**Wdr19 – WD repeat-containing protein 19, Mus musculus**

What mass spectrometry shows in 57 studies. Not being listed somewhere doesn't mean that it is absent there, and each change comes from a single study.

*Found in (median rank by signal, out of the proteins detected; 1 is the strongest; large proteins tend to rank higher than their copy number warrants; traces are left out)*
• IMG microglial cells | rank 340 of 8100 (1 study)
• lung adenocarcinoma cells | rank 700 of 5500 (1 study)
• round spermatids | rank 860 of 6100 (2 studies, 530 to 1200)
• testis | rank 1100 of 5200 (9 studies, middle half 740 to 1800)
• forebrain | rank 1500 of 7600 (1 study)
• cortical astrocytes | rank 1600 of 6500 (1 study)
• hippocampal slice culture | rank 910 of 1800 (1 study)
• spinal cord macrophages | rank 2000 of 8400 (1 study)
• primary neurons | rank 2400 of 9200 (1 study)
• brain endothelial cells | rank 2200 of 6400 (2 studies, 530 to 3900)
• embryo head | rank 2500 of 7400 (1 study)
• alveolar type 2 cells | rank 2000 of 3700 (1 study)
• cortical GFP-negative cells | rank 2300 of 4700 (1 study)
• NSC-34 cells | rank 2800 of 6300 (1 study)
• N9 microglia | rank 2900 of 6300 (1 study)
• cortical neurons | rank 2700 of 5500 (2 studies, 2400 to 3000)
• lung | rank 3600 of 9400 (2 studies, 2700 to 4400)
• brain | rank 3600 of 9400 (3 studies, 1300 to 4700)
• astrocytes | rank 3100 of 6800 (2 studies, 2000 to 4300)
• embryonic fibroblasts | rank 3600 of 8000 (2 studies, 3000 to 4200)
• B16-F10 cells | rank 3700 of 7400 (1 study)
• striatum | rank 4100 of 8800 (1 study)
• spermatogonia | rank 3800 of 7300 (1 study)
• glomeruli | rank 4500 of 9700 (1 study)
• spinal cord stem cell cultures | rank 3300 of 4900 (1 study)
• spermatocytes | rank 3900 of 7000 (1 study)
• podocytes | rank 4100 of 7400 (1 study)
• spinal cord neural stem cells | rank 3500 of 5400 (1 study)
• ML-1 cells | rank 4100 of 7100 (1 study)
• kidney | rank 5400 of 11000 (1 study)
• anterior presomitic mesoderm | rank 4500 of 7500 (1 study)
• muscle stem cells | rank 4400 of 6900 (1 study)
• hippocampus | rank 4800 of 7800 (2 studies, 4200 to 5400)
• cerebral cortex | rank 4900 of 7900 (2 studies, 4100 to 5800)
• liver | rank 6000 of 11000 (1 study)
• fibroblasts | rank 5200 of 7900 (1 study)
• thalamus | rank 5700 of 8800 (1 study)
• pancreatic islets | rank 5800 of 8500 (2 studies, 5600 to 5900)

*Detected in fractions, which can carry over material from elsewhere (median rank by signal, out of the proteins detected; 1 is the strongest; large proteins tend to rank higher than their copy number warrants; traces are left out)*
• retina photoreceptor segments, photoreceptor segments | rank 810 of 3000 (1 study)
• retina outer nuclear layer, outer nuclear layer | rank 940 of 3200 (1 study)
• inferior colliculus, synaptosome-enriched P2 fraction | rank 1300 of 4700 (1 study)

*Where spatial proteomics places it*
• actin-binding proteins | cortical neurons

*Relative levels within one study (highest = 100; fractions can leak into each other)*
• brain 100, kidney 74, liver 55

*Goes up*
• mouse embryonic stem cells (E14TG2a) differentiated towards epiblast-like cells | 24 h of epiblast-like cell induction vs untreated | quantified only in 24 h (n=4)
• mouse embryonic stem cells (E14TG2a) differentiated towards epiblast-like cells | 48 h of epiblast-like cell induction vs untreated | quantified only in 48 h (n=4)
• mouse EPP2 pancreatic cancer cells with doxycycline-induced Cas9 | 50 nM rapamycin (40 h) vs DMSO in Elp3 knockout cells | 1.8-fold (n=5)
• intestinal epithelial cells isolated from the colon of mice | wild-type Citrobacter rodentium infection vs uninfected | 1.4-fold (n=2)
• sorted male germ cells from mouse testis | zygotene vs leptotene spermatocytes | 2.5-fold (n=3)
• sorted male germ cells from mouse testis | early pachytene vs zygotene spermatocytes | 1.7-fold (n=3)

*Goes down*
• splenic follicular B cells from mice, sorted and activated in culture with anti-IgM and IL-4 for 24 h | Myc knockout vs control | quantified only in Control (n=3)
• brain of C57BL/6J mice | 4 weeks vs 1 week of age | 1.6-fold (n=9)
• kidney of C57BL/6J mice | 4 weeks vs 1 week of age | 1.7-fold (n=10)
• testis of 11-month-old male mice | human aromatase overexpression (AROM+) vs wild type | 3.1-fold (n=3)
• testis of six-week-old male C57 mice | NHWD870 (4 mg/kg, 3 weeks) vs untreated | 1.4-fold (n=3)

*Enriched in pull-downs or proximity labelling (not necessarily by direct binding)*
• immunoprecipitates from E11.5 mouse embryos | IFT140 pull-down vs GFP control pull-down, in wild-type embryos | 690-fold (n=6)
• immunoprecipitates from E11.5 mouse embryos | IFT140 pull-down vs GFP control pull-down, in Wdr35 knockout embryos | 100-fold (n=6)

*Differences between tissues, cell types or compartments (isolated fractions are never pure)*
• Mus musculus | GFP-positive interneurons vs GFP-negative cells, both sham | 4-fold higher (n=6)
• Mus musculus | kidney vs brain | 1.4-fold lower (n=2)
• Mus musculus | liver vs brain | 1.8-fold lower (n=2)